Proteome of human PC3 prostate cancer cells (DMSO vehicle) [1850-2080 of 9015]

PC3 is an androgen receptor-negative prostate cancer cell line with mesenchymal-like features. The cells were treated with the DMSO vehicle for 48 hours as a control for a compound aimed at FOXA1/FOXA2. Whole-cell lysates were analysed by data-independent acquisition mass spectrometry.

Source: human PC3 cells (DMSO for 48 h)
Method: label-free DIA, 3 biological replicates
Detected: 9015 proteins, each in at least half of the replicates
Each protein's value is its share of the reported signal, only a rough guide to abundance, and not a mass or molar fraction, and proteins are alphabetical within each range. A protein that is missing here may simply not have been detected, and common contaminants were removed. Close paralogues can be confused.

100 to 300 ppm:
CBL (E3 ubiquitin-protein ligase CBL) [P22681]
CFAP20 (Cilia- and flagella-associated protein 20) [Q9Y6A4]
CRIP1 (Cysteine-rich protein 1) [P50238]
DHX36 (ATP-dependent DNA/RNA helicase DHX36) [Q9H2U1]
DIMT1 (Dimethyladenosine transferase) [Q9UNQ2]
EPN1 (Epsin-1) [Q9Y6I3]
ERAP1 (Endoplasmic reticulum aminopeptidase 1) [Q9NZ08]
GMPR2 (GMP reductase 2) [Q9P2T1]
HEBP2 (Heme-binding protein 2) [Q9Y5Z4]
LRBA (Lipopolysaccharide-responsive and beige-like anchor protein) [P50851]
LRRC57 (Leucine-rich repeat-containing protein 57) [Q8N9N7]
MYCBP (c-Myc-binding protein) [Q99417]
NACC1 (Nucleus accumbens-associated protein 1) [Q96RE7]
NDUFB8 (NADH dehydrogenase [ubiquinone] 1 beta subcomplex subunit 8, mitochondrial) [O95169]
NDUFS6 (NADH dehydrogenase [ubiquinone] iron-sulfur protein 6, mitochondrial) [O75380]
POLDIP3 (Polymerase delta-interacting protein 3) [Q9BY77]
PPOX (Protoporphyrinogen oxidase) [P50336]
PSMG3 (Proteasome assembly chaperone 3) [Q9BT73]
PTPN2 (Tyrosine-protein phosphatase non-receptor type 2) [P17706]
RBX1 (E3 ubiquitin-protein ligase RBX1) [P62877]
TNS3 (Tensin-3) [Q68CZ2]
TRAPPC5 (Trafficking protein particle complex subunit 5) [Q8IUR0]

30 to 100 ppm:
AACS (Acetoacetyl-CoA synthetase) [Q86V21]
ACY1 (Aminoacylase-1) [Q03154]
ADI1 (Acireductone dioxygenase) [Q9BV57]
ANXA4 (Annexin A4) [P09525]
AP2S1 (AP-2 complex subunit sigma) [P53680]
ARHGEF1 (Rho guanine nucleotide exchange factor 1) [Q92888]
ARMT1 (Damage-control phosphatase ARMT1) [Q9H993]
ARPC1A (Actin-related protein 2/3 complex subunit 1A) [Q92747]
ARPC5L (Actin-related protein 2/3 complex subunit 5-like protein) [Q9BPX5]
ATP2B1 (Plasma membrane calcium-transporting ATPase 1) [P20020]
ATP5F1C (ATP synthase F(1) complex subunit gamma, mitochondrial) [P36542]
ATP6V1E1 (V-type proton ATPase subunit E 1) [P36543]
ATPAF1 (ATP synthase mitochondrial F1 complex assembly factor 1) [Q5TC12]
BAIAP2 (BAR/IMD domain-containing adapter protein 2) [Q9UQB8]
BANF1 (Barrier-to-autointegration factor) [O75531]
BASP1 (Brain acid soluble protein 1) [P80723]
BAZ1B (Tyrosine-protein kinase BAZ1B) [Q9UIG0]
BRD4 (Bromodomain-containing protein 4) [O60885]
BZW2 (eIF5-mimic protein 1) [Q9Y6E2]
CASP8 (Caspase-8) [Q14790]
CCDC124 (Coiled-coil domain-containing protein 124) [Q96CT7]
CDC123 (Translation initiation factor eIF2 assembly protein) [O75794]
CEBPZ (CCAAT/enhancer-binding protein zeta) [Q03701]
CHCHD2 (Coiled-coil-helix-coiled-coil-helix domain-containing protein 2) [Q9Y6H1]
CHCHD3 (MICOS complex subunit MIC19) [Q9NX63]
CHERP (Calcium homeostasis endoplasmic reticulum protein) [Q8IWX8]
CLPX (ATP-dependent clpX-like chaperone, mitochondrial) [O76031]
CLTB (Clathrin light chain B) [P09497]
CLTCL1 (Clathrin heavy chain 2) [P53675]
CNOT1 (CCR4-NOT transcription complex subunit 1) [A5YKK6]
COX20 (Cytochrome c oxidase assembly protein COX20, mitochondrial) [Q5RI15]
COX5B (Cytochrome c oxidase subunit 5B, mitochondrial) [P10606]
CTBP1 (C-terminal-binding protein 1) [Q13363]
CUL3 (Cullin-3) [Q13618]
DDAH1 (N(G),N(G)-dimethylarginine dimethylaminohydrolase 1) [O94760]
DHPS (Deoxyhypusine synthase) [P49366]
DIS3 (Exosome complex exonuclease RRP44) [Q9Y2L1]
DNAJC13 (DnaJ homolog subfamily C member 13) [O75165]
DPM1 (Dolichol-phosphate mannosyltransferase subunit 1) [O60762]
DYNC1LI2 (Cytoplasmic dynein 1 light intermediate chain 2) [O43237]
ECI1 (Enoyl-CoA delta isomerase 1, mitochondrial) [P42126]
ELAC2 (Zinc phosphodiesterase ELAC protein 2) [Q9BQ52]
ELMOD2 (ELMO domain-containing protein 2) [Q8IZ81]
EMC7 (Endoplasmic reticulum membrane protein complex subunit 7) [Q9NPA0]
EPHX1 (Epoxide hydrolase 1) [P07099]
ERLIN2 (Erlin-2) [O94905]
ERMP1 (Endoplasmic reticulum metallopeptidase 1) [Q7Z2K6]
ESYT2 (Extended synaptotagmin-2) [A0FGR8]
FAM120C (Constitutive coactivator of PPAR-gamma-like protein 2) [Q9NX05]
FAM3C (Protein FAM3C) [Q92520]
FAM98B (Protein FAM98B) [Q52LJ0]
FDX1 (Adrenodoxin, mitochondrial) [P10109]
FOCAD (Focadhesin) [Q5VW36]
FST (Follistatin) [P19883]
FSTL1 (Follistatin-related protein 1) [Q12841]
GABARAPL2 (Gamma-aminobutyric acid receptor-associated protein-like 2) [P60520]
GATAD2B (Transcriptional repressor p66-beta) [Q8WXI9]
GATD1 (Glutamine amidotransferase-like class 1 domain-containing protein 1) [Q8NB37]
GET4 (Golgi to ER traffic protein 4 homolog) [Q7L5D6]
GMPPB (Mannose-1-phosphate guanylyltransferase catalytic subunit beta) [Q9Y5P6]
GNL2 (Nucleolar GTP-binding protein 2) [Q13823]
GNPDA2 (Glucosamine-6-phosphate deaminase 2) [Q8TDQ7]
GNS (N-acetylglucosamine-6-sulfatase) [P15586]
GPRC5A (Retinoic acid-induced protein 3) [Q8NFJ5]
GRHPR (Glyoxylate reductase/hydroxypyruvate reductase) [Q9UBQ7]
GRN (Progranulin) [P28799]
GSS (Glutathione synthetase) [P48637]
GTF2E1 (General transcription factor IIE subunit 1) [P29083]
HACD3 (Very-long-chain (3R)-3-hydroxyacyl-CoA dehydratase 3) [Q9P035]
HMGCS1 (Hydroxymethylglutaryl-CoA synthase, cytoplasmic) [Q01581]
HNRNPUL1 (Heterogeneous nuclear ribonucleoprotein U-like protein 1) [Q9BUJ2]
HPF1 (Histone PARylation factor 1) [Q9NWY4]
HYPK (Huntingtin-interacting protein K) [Q9NX55]
ICAM1 (Intercellular adhesion molecule 1) [P05362]
ICMT (Protein-S-isoprenylcysteine O-methyltransferase) [O60725]
IDH3G (Isocitrate dehydrogenase [NAD] subunit gamma, mitochondrial) [P51553]
IFT27 (Intraflagellar transport protein 27 homolog) [Q9BW83]
IMP3 (U3 small nucleolar ribonucleoprotein protein IMP3) [Q9NV31]
IRF2BPL (Probable E3 ubiquitin-protein ligase IRF2BPL) [Q9H1B7]
JUP (Junction plakoglobin) [P14923]
KDM1A (Lysine-specific histone demethylase 1A) [O60341]
KGD4 (Alpha-ketoglutarate dehydrogenase component 4) [P82909]
KIFBP (KIF-binding protein) [Q96EK5]
KLC2 (Kinesin light chain 2) [Q9H0B6]
KPNA3 (Importin subunit alpha-4) [O00505]
LPCAT1 (Lysophosphatidylcholine acyltransferase 1) [Q8NF37]
LSM8 (U6 snRNA-associated Sm-like protein LSm8) [O95777]
MACF1 (Microtubule-actin cross-linking factor 1, isoforms 1/2/3/4/5) [Q9UPN3]
MAGED1 (Melanoma-associated antigen D1) [Q9Y5V3]
MAP7D1 (MAP7 domain-containing protein 1) [Q3KQU3]
MARCHF5 (E3 ubiquitin-protein ligase MARCHF5) [Q9NX47]
ME2 (NAD-dependent malic enzyme, mitochondrial) [P23368]
MEMO1 (Protein MEMO1) [Q9Y316]
MESD (LRP chaperone MESD) [Q14696]
METTL1 (tRNA (guanine-N(7)-)-methyltransferase) [Q9UBP6]
MOB1B (MOB kinase activator 1B) [Q7L9L4]
MON2 (Protein MON2 homolog) [Q7Z3U7]
MRE11 (Double-strand break repair protein MRE11) [P49959]
MRPL22 (Large ribosomal subunit protein uL22m) [Q9NWU5]
MRPL45 (Large ribosomal subunit protein mL45) [Q9BRJ2]
MRPS6 (Small ribosomal subunit protein bS6m) [P82932]
MSI2 (RNA-binding protein Musashi homolog 2) [Q96DH6]
MYO1D (Unconventional myosin-Id) [O94832]
NARS2 (Asparaginyl-tRNA synthetase) [Q96I59]
NCLN (BOS complex subunit NCLN) [Q969V3]
NDUFA10 (NADH dehydrogenase [ubiquinone] 1 alpha subcomplex subunit 10, mitochondrial) [O95299]
NDUFAF2 (NADH dehydrogenase [ubiquinone] 1 alpha subcomplex assembly factor 2) [Q8N183]
NDUFS7 (NADH dehydrogenase [ubiquinone] iron-sulfur protein 7, mitochondrial) [O75251]
NEDD4L (E3 ubiquitin-protein ligase NEDD4-like) [Q96PU5]
NIPSNAP1 (Protein NipSnap homolog 1) [Q9BPW8]
NIPSNAP2 (Protein NipSnap homolog 2) [O75323]
NOC3L (Nucleolar complex protein 3 homolog) [Q8WTT2]
NTPCR (Cancer-related nucleoside-triphosphatase) [Q9BSD7]
NUDCD2 (NudC domain-containing protein 2) [Q8WVJ2]
NUP107 (Nuclear pore complex protein Nup107) [P57740]
NUP214 (Nuclear pore complex protein Nup214) [P35658]
NUP35 (Nucleoporin NUP35) [Q8NFH5]
OCIAD1 (OCIA domain-containing protein 1) [Q9NX40]
OGFR (Opioid growth factor receptor) [Q9NZT2]
OTUD4 (OTU domain-containing protein 4) [Q01804]
OXA1L (Mitochondrial inner membrane protein OXA1L) [Q15070]
OXCT1 (Succinyl-CoA:3-ketoacid coenzyme A transferase 1, mitochondrial) [P55809]
OXSR1 (Serine/threonine-protein kinase OSR1) [O95747]
PAK1IP1 (p21-activated protein kinase-interacting protein 1) [Q9NWT1]
PATL1 (Protein PAT1 homolog 1) [Q86TB9]
PCYT1A (Choline-phosphate cytidylyltransferase A) [P49585]
PDCD2L (Programmed cell death protein 2-like) [Q9BRP1]
PDHX (Pyruvate dehydrogenase protein X component, mitochondrial) [O00330]
PDS5B (Sister chromatid cohesion protein PDS5 homolog B) [Q9NTI5]
PEF1 (Peflin) [Q9UBV8]
PHC2 (Polyhomeotic-like protein 2) [Q8IXK0]
PIGS (GPI-anchor transamidase component PIGS) [Q96S52]
PKP1 (Plakophilin-1) [Q13835]
POLD2 (DNA polymerase delta subunit 2) [P49005]
POLD3 (DNA polymerase delta subunit 3) [Q15054]
POLR1A (DNA-directed RNA polymerase I subunit RPA1) [O95602]
POLR1D (DNA-directed RNA polymerases I and III subunit RPAC2) [P0DPB6]
POLR2A (DNA-directed RNA polymerase II subunit RPB1) [P24928]
POLR2J/POLR2J3 (DNA-directed RNA polymerase II subunit RPB11-a) [P52435]
PPP1R10 (Serine/threonine-protein phosphatase 1 regulatory subunit 10) [Q96QC0]
PPP2R5C (Serine/threonine-protein phosphatase 2A 56 kDa regulatory subunit gamma isoform) [Q13362]
PPP6R3 (Serine/threonine-protein phosphatase 6 regulatory subunit 3) [Q5H9R7]
PRCP (Lysosomal Pro-X carboxypeptidase) [P42785]
PRKCA (Protein kinase C alpha type) [P17252]
PRORP (Mitochondrial ribonuclease P catalytic subunit) [O15091]
PRP4K (Serine/threonine-protein kinase PRP4 homolog) [Q13523]
PSMB7 (Proteasome subunit beta type-7) [Q99436]
PTGR1 (Prostaglandin reductase 1) [Q14914]
RAB12 (Ras-related protein Rab-12) [Q6IQ22]
RAB13 (Ras-related protein Rab-13) [P51153]
RAB22A (Ras-related protein Rab-22A) [Q9UL26]
RAB35 (Ras-related protein Rab-35) [Q15286]
RAB5A (Ras-related protein Rab-5A) [P20339]
RAD23A (UV excision repair protein RAD23 homolog A) [P54725]
RAE1 (mRNA export factor RAE1) [P78406]
RAP2B (Ras-related protein Rap-2b) [P61225]
RBM19 (Probable RNA-binding protein 19) [Q9Y4C8]
RBM28 (RNA-binding protein 28) [Q9NW13]
RDH13 (Retinol dehydrogenase 13) [Q8NBN7]
RHOC (Rho-related GTP-binding protein RhoC) [P08134]
RHOT2 (Mitochondrial Rho GTPase 2) [Q8IXI1]
RNPS1 (RNA-binding protein with serine-rich domain 1) [Q15287]
RO60 (RNA-binding protein RO60) [P10155]
RUFY1 (RUN and FYVE domain-containing protein 1) [Q96T51]
SCARB1 (Scavenger receptor class B member 1) [Q8WTV0]
SCARB2 (Lysosome membrane protein 2) [Q14108]
SCFD2 (Sec1 family domain-containing protein 2) [Q8WU76]
SEC23IP (SEC23-interacting protein) [Q9Y6Y8]
SEC61B (Protein transport protein Sec61 subunit beta) [P60468]
SETD3 (Actin-histidine N-methyltransferase) [Q86TU7]
SF3B6 (Splicing factor 3B subunit 6) [Q9Y3B4]
SKIC2 (Superkiller complex protein 2) [Q15477]
SKIC3 (Superkiller complex protein 3) [Q6PGP7]
SLC25A24 (Mitochondrial adenyl nucleotide antiporter SLC25A24) [Q6NUK1]
SLC35B2 (Adenosine 3'-phospho 5'-phosphosulfate transporter 1) [Q8TB61]
SLC44A1 (Choline transporter-like protein 1) [Q8WWI5]
SMAP2 (Stromal membrane-associated protein 2) [Q8WU79]
SMC1A (Structural maintenance of chromosomes protein 1A) [Q14683]
SPRY4 (Protein sprouty homolog 4) [Q9C004]
SSR3 (Translocon-associated protein subunit gamma) [Q9UNL2]
STAM (Signal transducing adapter molecule 1) [Q92783]
STK26 (Serine/threonine-protein kinase 26) [Q9P289]
STRIP1 (Striatin-interacting protein 1) [Q5VSL9]
SUPT5H (Transcription elongation factor SPT5) [O00267]
SYNGR1 (Synaptogyrin-1) [O43759]
TATDN1 (Deoxyribonuclease TATDN1) [Q6P1N9]
THBS1 (Thrombospondin-1) [P07996]
THG1L (Probable tRNA(His) guanylyltransferase) [Q9NWX6]
TICAM2 (TIR domain-containing adapter molecule 2) [Q86XR7]
TMX4 (Thioredoxin-related transmembrane protein 4) [Q9H1E5]
TOP2A (DNA topoisomerase 2-alpha) [P11388]
TRAPPC3 (Trafficking protein particle complex subunit 3) [O43617]
UBE2H (Ubiquitin-conjugating enzyme E2 H) [P62256]
UBE2Q1 (Ubiquitin-conjugating enzyme E2 Q1) [Q7Z7E8]
UBTF (Nucleolar transcription factor 1) [P17480]
UCHL5 (Ubiquitin carboxyl-terminal hydrolase isozyme L5) [Q9Y5K5]
USP10 (Ubiquitin carboxyl-terminal hydrolase 10) [Q14694]
USP47 (Ubiquitin carboxyl-terminal hydrolase 47) [Q96K76]
UTP14A (U3 small nucleolar RNA-associated protein 14 homolog A) [Q9BVJ6]
VAC14 (Protein VAC14 homolog) [Q08AM6]
WDR43 (WD repeat-containing protein 43) [Q15061]
WDR74 (WD repeat-containing protein 74) [Q6RFH5]
XPO7 (Exportin-7) [Q9UIA9]
YAP1 (Transcriptional coactivator YAP1) [P46937]
YKT6 (Synaptobrevin homolog YKT6) [O15498]
ZMPSTE24 (CAAX prenyl protease 1 homolog) [O75844]
ZNF207 (BUB3-interacting and GLEBS motif-containing protein ZNF207) [O43670]
ZW10 (Centromere/kinetochore protein zw10 homolog) [O43264]
ZWILCH (Protein zwilch homolog) [Q9H900]